Proteome of purified heart mitochondria from 11-week-old control mice (rows 1–206 of 1236)

Ultrapure mitochondria were isolated from the hearts of adult mice with a floxed Ssbp1 gene and no cre recombinase. These animals serve as wild-type-like controls for a heart and skeletal muscle knockout of mtSSB, the mitochondrial single-stranded DNA-binding protein needed for mtDNA replication.

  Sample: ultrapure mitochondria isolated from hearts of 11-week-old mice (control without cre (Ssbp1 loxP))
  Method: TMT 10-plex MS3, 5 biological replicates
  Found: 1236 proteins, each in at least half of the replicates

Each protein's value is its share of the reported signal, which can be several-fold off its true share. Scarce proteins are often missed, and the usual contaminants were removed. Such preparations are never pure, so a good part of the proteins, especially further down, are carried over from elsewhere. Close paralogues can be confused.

| rank | gene | accession | protein | amount (%) | annotated in |
| --- | --- | --- | --- | --- | --- |
| 1 | Atp5f1a | Q03265 | ATP synthase F(1) complex subunit alpha, mitochondrial | 7 | mitochondrion and cell membrane |
| 2 | Mdh2 | P08249 | Malate dehydrogenase, mitochondrial | 4.5 | mitochondrion |
| 3 | Aco2 | Q99KI0 | Aconitate hydratase, mitochondrial | 4.5 | mitochondrion |
| 4 | Atp5f1b | P56480 | ATP synthase F(1) complex catalytic subunit beta, mitochondrial | 4.1 | mitochondrion |
| 5 | Cox5a | P12787 | Cytochrome c oxidase subunit 5A, mitochondrial | 2.9 | mitochondrion |
| 6 | Atp5pd | Q9DCX2 | ATP synthase peripheral stalk subunit d, mitochondrial | 2.9 | mitochondrion |
| 7 | Hspd1 | P63038 | 60 kDa heat shock protein, mitochondrial | 2.5 | mitochondrion |
| 8 | Atp5po | Q9DB20 | ATP synthase peripheral stalk subunit OSCP, mitochondrial | 2.4 | mitochondrion |
| 9 | Hadha | Q8BMS1 | Trifunctional enzyme subunit alpha, mitochondrial | 2.4 | mitochondrion |
| 10 | Uqcrb | Q9D855 | Cytochrome b-c1 complex subunit 7 | 2.3 | mitochondrion |
| 11 | Acaa2 | Q8BWT1 | 3-ketoacyl-CoA thiolase, mitochondrial | 2.1 | mitochondrion |
| 12 | Ckmt2 | Q6P8J7 | Creatine kinase S-type, mitochondrial | 1.9 | mitochondrion |
| 13 | Ndufs6 | P52503 | NADH dehydrogenase [ubiquinone] iron-sulfur protein 6, mitochondrial | 1.4 | mitochondrion |
| 14 | Uqcrc2 | Q9DB77 | Cytochrome b-c1 complex subunit 2, mitochondrial | 1.3 | mitochondrion |
| 15 | Dld | O08749 | Dihydrolipoyl dehydrogenase, mitochondrial | 1.3 | mitochondrion and nucleus |
| 16 | Etfb | Q9DCW4 | Electron transfer flavoprotein subunit beta | 1.3 | mitochondrion |
| 17 | Etfa | Q99LC5 | Electron transfer flavoprotein subunit alpha, mitochondrial | 1.2 | mitochondrion |
| 18 | Hadhb | Q99JY0 | Trifunctional enzyme subunit beta, mitochondrial | 1.2 | mitochondrion and endoplasmic reticulum |
| 19 | Atp5me | Q06185 | ATP synthase F(0) complex subunit e, mitochondrial | 1.1 | mitochondrion |
| 20 | Eci1 | P42125 | Enoyl-CoA delta isomerase 1, mitochondrial | 1.1 | mitochondrion |
| 21 | Nnt | Q61941 | NAD(P) transhydrogenase, mitochondrial | 1.1 | mitochondrion |
| 22 | Atp5f1d | Q9D3D9 | ATP synthase F(1) complex subunit delta, mitochondrial | 1.1 | mitochondrion |
| 23 | Hspa9 | P38647 | Stress-70 protein, mitochondrial | 1.1 | mitochondrion and nucleus |
| 24 | Chchd3 | Q9CRB9 | MICOS complex subunit Mic19 | 0.98 | mitochondrion and cytoplasm |
| 25 | Ndufb4 | Q9CQC7 | NADH dehydrogenase [ubiquinone] 1 beta subcomplex subunit 4 | 0.97 | mitochondrion |
| 26 | Immt | Q8CAQ8 | MICOS complex subunit Mic60 | 0.96 | mitochondrion |
| 27 | Echs1 | Q8BH95 | Enoyl-CoA hydratase, mitochondrial | 0.95 | mitochondrion |
| 28 | Cox5b | P19536 | Cytochrome c oxidase subunit 5B, mitochondrial | 0.82 | mitochondrion |
| 29 | Hadh | Q61425 | Hydroxyacyl-coenzyme A dehydrogenase, mitochondrial | 0.79 | mitochondrion and nucleus |
| 30 | Suclg1 | Q9WUM5 | Succinate--CoA ligase [ADP/GDP-forming] subunit alpha, mitochondrial | 0.78 | mitochondrion |
| 31 | Acadl | P51174 | Long-chain specific acyl-CoA dehydrogenase, mitochondrial | 0.78 | mitochondrion |
| 32 | Atp5pf | P97450 | ATP synthase peripheral stalk subunit F6, mitochondrial | 0.76 | mitochondrion |
| 33 | Got2 | P05202 | Aspartate aminotransferase, mitochondrial | 0.75 | mitochondrion and cell membrane |
| 34 | Acat1 | Q8QZT1 | Acetyl-CoA acetyltransferase, mitochondrial | 0.71 | mitochondrion |
| 35 | Pdha1 | P35486 | Pyruvate dehydrogenase E1 component subunit alpha, somatic form, mitochondrial | 0.68 | mitochondrion |
| 36 | Acadm | P45952 | Medium-chain specific acyl-CoA dehydrogenase, mitochondrial | 0.66 | mitochondrion |
| 37 | Sdhb | Q9CQA3 | Succinate dehydrogenase [ubiquinone] iron-sulfur subunit, mitochondrial | 0.65 | mitochondrion |
| 38 | Acadvl | P50544 | Very long-chain specific acyl-CoA dehydrogenase, mitochondrial | 0.64 | mitochondrion |
| 39 | Sucla2 | Q9Z2I9 | Succinate--CoA ligase [ADP-forming] subunit beta, mitochondrial | 0.63 | mitochondrion |
| 40 | Ndufb1 | P0DN34 | NADH dehydrogenase [ubiquinone] 1 beta subcomplex subunit 1 | 0.63 | mitochondrion |
| 41 | Cox4i1 | P19783 | Cytochrome c oxidase subunit 4 isoform 1, mitochondrial | 0.61 | mitochondrion |
| 42 | Ndufv2 | Q9D6J6 | NADH dehydrogenase [ubiquinone] flavoprotein 2, mitochondrial | 0.59 | mitochondrion |
| 43 | Sdha | Q8K2B3 | Succinate dehydrogenase [ubiquinone] flavoprotein subunit, mitochondrial | 0.59 | mitochondrion |
| 44 | Vdac1 | Q60932 | Non-selective voltage-gated ion channel VDAC1 | 0.52 | mitochondrion and cell membrane |
| 45 | Tufm | Q8BFR5 | Elongation factor Tu, mitochondrial | 0.52 | mitochondrion |
| 46 | Dlat | Q8BMF4 | Dihydrolipoyllysine-residue acetyltransferase component of pyruvate dehydrogenase complex, mitochondrial | 0.5 | mitochondrion |
| 47 | Ogdh | Q60597 | 2-oxoglutarate dehydrogenase complex component E1 | 0.49 | mitochondrion and nucleus |
| 48 | Ndufs1 | Q91VD9 | NADH-ubiquinone oxidoreductase 75 kDa subunit, mitochondrial | 0.47 | mitochondrion |
| 49 | Pdhb | Q9D051 | Pyruvate dehydrogenase E1 component subunit beta, mitochondrial | 0.47 | mitochondrion |
| 50 | Myh6 | Q02566 | Myosin-6 | 0.47 | cytoplasm and myofibril |
| 51 | Ndufa7 | Q9Z1P6 | NADH dehydrogenase [ubiquinone] 1 alpha subcomplex subunit 7 | 0.46 | mitochondrion |
| 52 | Ndufa9 | Q9DC69 | NADH dehydrogenase [ubiquinone] 1 alpha subcomplex subunit 9, mitochondrial | 0.46 | mitochondrion |
| 53 | Fh | P97807 | Fumarate hydratase, mitochondrial | 0.46 | mitochondrion and cytoplasm |
| 54 | Phb2 | O35129 | Prohibitin-2 | 0.45 | mitochondrion and cytoplasm |
| 55 | Ndufb10 | Q9DCS9 | NADH dehydrogenase [ubiquinone] 1 beta subcomplex subunit 10 | 0.45 | mitochondrion |
| 56 | Cycs | P62897 | Cytochrome c, somatic | 0.44 | mitochondrion |
| 57 | Ndufa12 | Q7TMF3 | NADH dehydrogenase [ubiquinone] 1 alpha subcomplex subunit 12 | 0.43 | mitochondrion |
| 58 | Uqcrfs1 | Q9CR68 | Cytochrome b-c1 complex subunit Rieske, mitochondrial | 0.42 | mitochondrion |
| 59 | Idh3a | Q9D6R2 | Isocitrate dehydrogenase [NAD] subunit alpha, mitochondrial | 0.41 | mitochondrion |
| 60 | Ndufa6 | Q9CQZ5 | NADH dehydrogenase [ubiquinone] 1 alpha subcomplex subunit 6 | 0.41 | mitochondrion |
| 61 | Slc25a4 | P48962 | ADP/ATP translocase 1 | 0.4 | mitochondrion and membrane |
| 62 | Cs | Q9CZU6 | Citrate synthase, mitochondrial | 0.36 | mitochondrion |
| 63 | Gatd3 | Q9D172 | Glutamine amidotransferase-like class 1 domain-containing protein 3, mitochondrial | 0.35 | mitochondrion |
| 64 | Cox6b1 | P56391 | Cytochrome c oxidase subunit 6B1 | 0.32 | mitochondrion |
| 65 | Ndufb9 | Q9CQJ8 | NADH dehydrogenase [ubiquinone] 1 beta subcomplex subunit 9 | 0.31 | mitochondrion |
| 66 | Oxct1 | Q9D0K2 | Succinyl-CoA:3-ketoacid coenzyme A transferase 1, mitochondrial | 0.29 | mitochondrion |
| 67 | Hspe1 | Q64433 | 10 kDa heat shock protein, mitochondrial | 0.29 | mitochondrion |
| 68 | Idh2 | P54071 | Isocitrate dehydrogenase [NADP], mitochondrial | 0.29 | mitochondrion |
| 69 | Ndufa8 | Q9DCJ5 | NADH dehydrogenase [ubiquinone] 1 alpha subcomplex subunit 8 | 0.28 | mitochondrion |
| 70 | Aldh6a1 | Q9EQ20 | Methylmalonate-semialdehyde/malonate-semialdehyde dehydrogenase [acylating], mitochondrial | 0.27 | mitochondrion |
| 71 | Atp5mf | P56135 | ATP synthase F(0) complex subunit f, mitochondrial | 0.26 | mitochondrion |
| 72 | Prdx5 | P99029 | Peroxiredoxin-5, mitochondrial | 0.26 | mitochondrion and cytoplasm |
| 73 | Cox6c | Q9CPQ1 | Cytochrome c oxidase subunit 6C | 0.26 | mitochondrion |
| 74 | Crat | P47934 | Carnitine O-acetyltransferase | 0.26 | endoplasmic reticulum and peroxisome |
| 75 | Ndufb5 | Q9CQH3 | NADH dehydrogenase [ubiquinone] 1 beta subcomplex subunit 5, mitochondrial | 0.25 | mitochondrion |
| 76 | Phb1 | P67778 | Prohibitin 1 | 0.25 | mitochondrion and nucleus |
| 77 | Ndufa5 | Q9CPP6 | NADH dehydrogenase [ubiquinone] 1 alpha subcomplex subunit 5 | 0.25 | mitochondrion |
| 78 | Mccc1 | Q99MR8 | Methylcrotonoyl-CoA carboxylase subunit alpha, mitochondrial | 0.24 | mitochondrion |
| 79 | Ech1 | O35459 | Delta(3,5)-Delta(2,4)-dienoyl-CoA isomerase, mitochondrial | 0.23 | mitochondrion and peroxisome |
| 80 | Tpm1 | P58771 | Tropomyosin alpha-1 chain | 0.23 | cytoplasm and cytoskeleton |
| 81 | Pdhx | Q8BKZ9 | Pyruvate dehydrogenase protein X component, mitochondrial | 0.22 | mitochondrion |
| 82 | Pcca | Q91ZA3 | Propionyl-CoA carboxylase alpha chain, mitochondrial | 0.21 | mitochondrion |
| 83 | Hsdl2 | Q2TPA8 | Hydroxysteroid dehydrogenase-like protein 2 | 0.21 | peroxisome and mitochondrion |
| 84 | Etfdh | Q921G7 | Electron transfer flavoprotein-ubiquinone oxidoreductase, mitochondrial | 0.21 | mitochondrion |
| 85 | Ndufa4 | Q62425 | Cytochrome c oxidase subunit NDUFA4 | 0.2 | mitochondrion |
| 86 | Uqcrq | Q9CQ69 | Cytochrome b-c1 complex subunit 8 | 0.19 | mitochondrion |
| 87 | Cyc1 | Q9D0M3 | Cytochrome c1, heme protein, mitochondrial | 0.19 | mitochondrion |
| 88 | Ndufs5 | Q99LY9 | NADH dehydrogenase [ubiquinone] iron-sulfur protein 5 | 0.18 | mitochondrion |
| 89 | Idh3b | Q91VA7 | Isocitrate dehydrogenase [NAD] subunit, mitochondrial | 0.18 |  |
| 90 | Atp5f1c | Q91VR2 | ATP synthase F(1) complex subunit gamma, mitochondrial | 0.18 | mitochondrion |
| 91 | Ndufa10 | Q99LC3 | NADH dehydrogenase [ubiquinone] 1 alpha subcomplex subunit 10, mitochondrial | 0.17 | mitochondrion |
| 92 | Ndufa13 | Q9ERS2 | NADH dehydrogenase [ubiquinone] 1 alpha subcomplex subunit 13 | 0.17 | mitochondrion and nucleus |
| 93 | Coq8a | Q60936 | Atypical kinase COQ8A, mitochondrial | 0.17 | mitochondrion |
| 94 | Ndufs4 | Q9CXZ1 | NADH dehydrogenase [ubiquinone] iron-sulfur protein 4, mitochondrial | 0.17 | mitochondrion |
| 95 | Auh | Q9JLZ3 | Methylglutaconyl-CoA hydratase, mitochondrial | 0.16 | mitochondrion |
| 96 | Ndufb3 | Q9CQZ6 | NADH dehydrogenase [ubiquinone] 1 beta subcomplex subunit 3 | 0.15 | mitochondrion |
| 97 | Coq9 | Q8K1Z0 | Ubiquinone biosynthesis protein COQ9, mitochondrial | 0.14 | mitochondrion |
| 98 | Ppif | Q99KR7 | Peptidyl-prolyl cis-trans isomerase F, mitochondrial | 0.13 | mitochondrion |
| 99 | Slc25a3 | Q8VEM8 | Solute carrier family 25 member 3 | 0.13 | mitochondrion |
| 100 | Aifm1 | Q9Z0X1 | Apoptosis-inducing factor 1, mitochondrial | 0.13 | mitochondrion and cytoplasm |
| 101 | Glud1 | P26443 | Glutamate dehydrogenase 1, mitochondrial | 0.13 | mitochondrion and endoplasmic reticulum |
| 102 | Tfam | P40630 | Transcription factor A, mitochondrial | 0.13 | mitochondrion and nucleus |
| 103 | Uqcrc1 | Q9CZ13 | Cytochrome b-c1 complex subunit 1, mitochondrial | 0.13 | mitochondrion |
| 104 | Dlst | Q9D2G2 | Dihydrolipoyllysine-residue succinyltransferase component of 2-oxoglutarate dehydrogenase complex, mitochondrial | 0.13 | mitochondrion and nucleus |
| 105 | Cisd1 | Q91WS0 | CDGSH iron-sulfur domain-containing protein 1 | 0.13 | mitochondrion |
| 106 | Vwa8 | Q8CC88 | von Willebrand factor A domain-containing protein 8 | 0.12 | mitochondrion |
| 107 | Acsl1 | P41216 | Long-chain-fatty-acid--CoA ligase 1 | 0.12 | mitochondrion and peroxisome |
| 108 | Macrod1 | Q922B1 | ADP-ribose glycohydrolase MACROD1 | 0.12 | nucleus |
| 109 | Ndufv1 | Q91YT0 | NADH dehydrogenase [ubiquinone] flavoprotein 1, mitochondrial | 0.12 | mitochondrion |
| 110 | Ak3 | Q9WTP7 | GTP:AMP phosphotransferase AK3, mitochondrial | 0.12 | mitochondrion |
| 111 | Ak2 | Q9WTP6 | Adenylate kinase 2, mitochondrial | 0.12 | mitochondrion |
| 112 | Uqcrh | P99028 | Cytochrome b-c1 complex subunit 6, mitochondrial | 0.12 | mitochondrion |
| 113 | Opa1 | P58281 | Dynamin-like GTPase OPA1, mitochondrial | 0.12 | mitochondrion |
| 114 | Cox7c | P17665 | Cytochrome c oxidase subunit 7C, mitochondrial | 0.12 | mitochondrion |
| 115 | Atp5f1e | P56382 | ATP synthase F(1) complex subunit epsilon, mitochondrial | 0.12 | mitochondrion |
| 116 | Ndufs8 | Q8K3J1 | NADH dehydrogenase [ubiquinone] iron-sulfur protein 8, mitochondrial | 0.11 | mitochondrion |
| 117 | Ivd | Q9JHI5 | Isovaleryl-CoA dehydrogenase, mitochondrial | 0.11 | mitochondrion |
| 118 | Hspa8 | P63017 | Heat shock cognate 71 kDa protein | 0.11 | cytoplasm and melanosome |
| 119 | Nipsnap2 | O55126 | Protein NipSnap homolog 2 | 0.11 | mitochondrion and cytoplasm |
| 120 | Lrpprc | Q6PB66 | Leucine-rich PPR motif-containing protein, mitochondrial | 0.11 | mitochondrion and nucleus |
| 121 | Ndufs2 | Q91WD5 | NADH dehydrogenase [ubiquinone] iron-sulfur protein 2, mitochondrial | 0.11 | mitochondrion |
| 122 | Ndufa2 | Q9CQ75 | NADH dehydrogenase [ubiquinone] 1 alpha subcomplex subunit 2 | 0.11 | mitochondrion |
| 123 | Acot2 | Q9QYR9 | Acyl-coenzyme A thioesterase 2, mitochondrial | 0.11 | mitochondrion |
| 124 | Lonp1 | Q8CGK3 | Lon protease homolog, mitochondrial | 0.1 | mitochondrion |
| 125 | Ndufs7 | Q9DC70 | NADH dehydrogenase [ubiquinone] iron-sulfur protein 7, mitochondrial | 0.1 | mitochondrion |
| 126 | Clybl | Q8R4N0 | Citramalyl-CoA lyase, mitochondrial | 0.1 | mitochondrion |
| 127 | Atp5pb | Q9CQQ7 | ATP synthase peripheral stalk subunit b, mitochondrial | 0.098 | mitochondrion |
| 128 | Idh3g | P70404 | Isocitrate dehydrogenase [NAD] subunit gamma 1, mitochondrial | 0.098 | mitochondrion |
| 129 | Sirt5 | Q8K2C6 | NAD-dependent protein deacylase sirtuin-5, mitochondrial | 0.097 | mitochondrion and cytoplasm |
| 130 | Decr1 | Q9CQ62 | 2,4-dienoyl-CoA reductase [(3E)-enoyl-CoA-producing], mitochondrial | 0.096 | mitochondrion |
| 131 | Mccc2 | Q3ULD5 | Methylcrotonoyl-CoA carboxylase beta chain, mitochondrial | 0.096 | mitochondrion |
| 132 | Hibadh | Q99L13 | 3-hydroxyisobutyrate dehydrogenase, mitochondrial | 0.094 | mitochondrion |
| 133 | Afg3l2 | Q8JZQ2 | Mitochondrial inner membrane m-AAA protease component AFG3L2 | 0.093 | mitochondrion |
| 134 | Letm1 | Q9Z2I0 | Mitochondrial proton/calcium exchanger protein | 0.093 | mitochondrion |
| 135 | Acss1 | Q99NB1 | Acetyl-coenzyme A synthetase 2-like, mitochondrial | 0.093 | mitochondrion |
| 136 | Acads | Q07417 | Short-chain specific acyl-CoA dehydrogenase, mitochondrial | 0.09 | mitochondrion |
| 137 | Mrpl12 | Q9DB15 | Large ribosomal subunit protein bL12m | 0.086 | mitochondrion |
| 138 | Atad3a | Q925I1 | ATPase family AAA domain-containing protein 3A | 0.086 | mitochondrion |
| 139 | Aldh4a1 | Q8CHT0 | Delta-1-pyrroline-5-carboxylate dehydrogenase, mitochondrial | 0.085 | mitochondrion |
| 140 | Taco1 | Q8K0Z7 | Translational activator of cytochrome c oxidase 1 | 0.083 | mitochondrion |
| 141 | Eci2 | Q9WUR2 | Enoyl-CoA delta isomerase 2 | 0.082 | mitochondrion and peroxisome |
| 142 | Ndufv3 | Q3U422 | NADH:ubiquinone oxidoreductase core subunit V3 | 0.082 |  |
| 143 | Suclg2 | Q9Z2I8 | Succinate--CoA ligase [GDP-forming] subunit beta, mitochondrial | 0.08 | mitochondrion |
| 144 | Mtco2 | P00405 | Cytochrome c oxidase subunit 2 | 0.078 | mitochondrion |
| 145 | Atp5if1 | E9PV44 | ATPase inhibitor, mitochondrial | 0.078 |  |
| 146 | Kgd4 | Q9CQX8 | Alpha-ketoglutarate dehydrogenase component 4 | 0.074 | mitochondrion |
| 147 | Ndufs3 | Q9DCT2 | NADH dehydrogenase [ubiquinone] iron-sulfur protein 3, mitochondrial | 0.074 | mitochondrion |
| 148 | Cpt2 | P52825 | Carnitine O-palmitoyltransferase 2, mitochondrial | 0.073 | mitochondrion |
| 149 | Ssbp1 | Q9CYR0 | Single-stranded DNA-binding protein, mitochondrial | 0.072 | mitochondrion |
| 150 | Slc25a12 | Q8BH59 | Electrogenic aspartate/glutamate antiporter SLC25A12, mitochondrial | 0.071 | mitochondrion |
| 151 | Acot13 | Q9CQR4 | Acyl-coenzyme A thioesterase 13 | 0.07 | cytoplasm and cytosol |
| 152 | Pccb | Q99MN9 | Propionyl-CoA carboxylase beta chain, mitochondrial | 0.07 | mitochondrion |
| 153 | Mmab | Q9D273 | Corrinoid adenosyltransferase MMAB | 0.069 | mitochondrion |
| 154 | Dbt | P53395 | Lipoamide acyltransferase component of branched-chain alpha-keto acid dehydrogenase complex, mitochondrial | 0.068 | mitochondrion |
| 155 | Apool | Q78IK4 | MICOS complex subunit Mic27 | 0.068 | mitochondrion |
| 156 | Msrb2 | Q78J03 | Methionine-R-sulfoxide reductase B2, mitochondrial | 0.067 | mitochondrion |
| 157 | Actc1/Acta2/Acta1/… | P68033 | Actin, alpha cardiac muscle 1 | 0.066 | cytoplasm and cytoskeleton |
| 158 | Dhrs4 | Q99LB2 | Dehydrogenase/reductase SDR family member 4 | 0.066 | peroxisome |
| 159 | Mrps22 | Q9CXW2 | Small ribosomal subunit protein mS22 | 0.066 | mitochondrion |
| 160 | Pitrm1 | Q8K411 | Presequence protease, mitochondrial | 0.066 | mitochondrion |
| 161 | Hibch | Q8QZS1 | 3-hydroxyisobutyryl-CoA hydrolase, mitochondrial | 0.064 | mitochondrion |
| 162 | Atp5mg | Q9CPQ8 | ATP synthase F(0) complex subunit g, mitochondrial | 0.064 | mitochondrion |
| 163 | Chchd10 | Q7TNL9 | Coiled-coil-helix-coiled-coil-helix domain containing 10 | 0.063 |  |
| 164 | Bckdha | P50136 | 2-oxoisovalerate dehydrogenase subunit alpha, mitochondrial | 0.062 | mitochondrion |
| 165 | Myl3 | P09542 | Myosin light chain 3 | 0.062 |  |
| 166 | Mybpc3 | O70468 | Myosin-binding protein C, cardiac-type | 0.062 |  |
| 167 | Clpp | O88696 | ATP-dependent Clp protease proteolytic subunit, mitochondrial | 0.061 | mitochondrion |
| 168 | Trap1 | Q9CQN1 | Heat shock protein 75 kDa, mitochondrial | 0.061 | mitochondrion |
| 169 | Tnnt2 | P50752 | Troponin T, cardiac muscle | 0.061 |  |
| 170 | Mecr | Q9DCS3 | Enoyl-[acyl-carrier-protein] reductase, mitochondrial | 0.06 | mitochondrion |
| 171 | Timm44 | O35857 | Mitochondrial import inner membrane translocase subunit TIM44 | 0.059 | mitochondrion |
| 172 | Lap3 | Q9CPY7 | Cytosol aminopeptidase | 0.058 | cytoplasm |
| 173 | H4c1 | P62806 | Histone H4 | 0.057 | nucleus and chromosome |
| 174 | Mix23 | Q8R3Q6 | Protein MIX23 | 0.057 |  |
| 175 | Aldh5a1 | Q8BWF0 | Succinate-semialdehyde dehydrogenase, mitochondrial | 0.055 | mitochondrion |
| 176 | Eno3 | P21550 | Beta-enolase | 0.055 | cytoplasm |
| 177 | Dut | Q9CQ43 | Deoxyuridine 5'-triphosphate nucleotidohydrolase | 0.055 | nucleus |
| 178 | Mrps34 | Q9JIK9 | Small ribosomal subunit protein mS34 | 0.055 | mitochondrion |
| 179 | Park7 | Q99LX0 | Parkinson disease protein 7 homolog | 0.055 | cell membrane and cytoplasm |
| 180 | Mrpl1 | Q99N96 | Large ribosomal subunit protein uL1m | 0.055 | mitochondrion |
| 181 | Micos13 | Q8R404 | MICOS complex subunit MIC13 | 0.054 | mitochondrion |
| 182 | Dnaja3 | Q99M87 | DnaJ homolog subfamily A member 3, mitochondrial | 0.053 | mitochondrion and cytoplasm |
| 183 | Adhfe1 | Q8R0N6 | Hydroxyacid-oxoacid transhydrogenase, mitochondrial | 0.053 | mitochondrion |
| 184 | Des | P31001 | Desmin | 0.052 | cytoplasm and myofibril |
| 185 | Tpi1 | P17751 | Triosephosphate isomerase | 0.051 | cytoplasm |
| 186 | Mrpl9 | Q99N94 | Large ribosomal subunit protein bL9m | 0.051 | mitochondrion |
| 187 | Ndufb7 | Q9CR61 | NADH dehydrogenase [ubiquinone] 1 beta subcomplex subunit 7 | 0.05 | mitochondrion |
| 188 | Vdac2 | Q60930 | Non-selective voltage-gated ion channel VDAC2 | 0.049 | mitochondrion and membrane |
| 189 | Perm1 | Q149B8 | PGC-1 and ERR-induced regulator in muscle protein 1 | 0.049 | cytoplasm and nucleus |
| 190 | Rtn4ip1 | Q924D0 | NAD(P)H oxidoreductase RTN4IP1, mitochondrial | 0.049 | mitochondrion |
| 191 | Glod4 | Q9CPV4 | Glyoxalase domain-containing protein 4 | 0.049 | mitochondrion |
| 192 | Oat | P29758 | Ornithine aminotransferase, mitochondrial | 0.049 | mitochondrion |
| 193 | Grb10 | Q60760 | Growth factor receptor-bound protein 10 | 0.048 | cytoplasm |
| 194 | Pc | Q05920 | Pyruvate carboxylase, mitochondrial | 0.048 | mitochondrion |
| 195 | Fam210a | Q8BGY7 | Protein FAM210A | 0.047 | membrane and mitochondrion |
| 196 | Acsf3 | Q3URE1 | Malonate--CoA ligase ACSF3, mitochondrial | 0.047 | mitochondrion |
| 197 | Gapdh | P16858 | Glyceraldehyde-3-phosphate dehydrogenase | 0.047 | cytoplasm and cytosol |
| 198 | Gfm1 | Q8K0D5 | Elongation factor G, mitochondrial | 0.047 | mitochondrion |
| 199 | Tnni3 | P48787 | Troponin I, cardiac muscle | 0.047 |  |
| 200 | Coq10a | A0A1W2P7G5 | Coenzyme Q-binding protein COQ10 homolog B, mitochondrial | 0.047 |  |
| 201 | Cox20 | Q9D7J4 | Cytochrome c oxidase assembly protein COX20, mitochondrial | 0.046 | mitochondrion |
| 202 | Ndufb8 | Q9D6J5 | NADH dehydrogenase [ubiquinone] 1 beta subcomplex subunit 8, mitochondrial | 0.046 | mitochondrion |
| 203 | Bola3 | Q8CEI1 | BolA-like protein 3 | 0.045 | mitochondrion |
| 204 | Hscb | Q8K3A0 | Iron-sulfur cluster co-chaperone protein HscB | 0.045 | cytoplasm and mitochondrion |
| 205 | Ndufb11 | O09111 | NADH dehydrogenase [ubiquinone] 1 beta subcomplex subunit 11, mitochondrial | 0.045 | mitochondrion |
| 206 | Mmut | P16332 | Methylmalonyl-CoA mutase, mitochondrial | 0.045 | mitochondrion and cytoplasm |

ATP synthase subunits, malate dehydrogenase and aconitase lead the list. Respiratory chain subunits, beta-oxidation enzymes and the MICOS components Mic19 and Mic60 follow, matching a mitochondrion dedicated to fatty acid-fuelled respiration. Myosin-6 indicates a small carryover of cardiac contractile protein.